**CNTNAP1 (Contactin associated protein 1) in Macaca fascicularis [A0A2K5WS26]**

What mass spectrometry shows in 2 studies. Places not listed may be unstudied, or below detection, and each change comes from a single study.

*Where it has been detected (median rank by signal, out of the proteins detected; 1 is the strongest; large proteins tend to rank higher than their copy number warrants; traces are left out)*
- cerebral cortex	no. 280 of 5300 (1 study)
- spinal cord	no. 490 of 5200 (1 study)

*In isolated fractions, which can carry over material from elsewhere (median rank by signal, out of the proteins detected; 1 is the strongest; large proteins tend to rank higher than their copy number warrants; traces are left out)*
- cerebral cortex, synaptosomes	no. 280 of 7900 (1 study)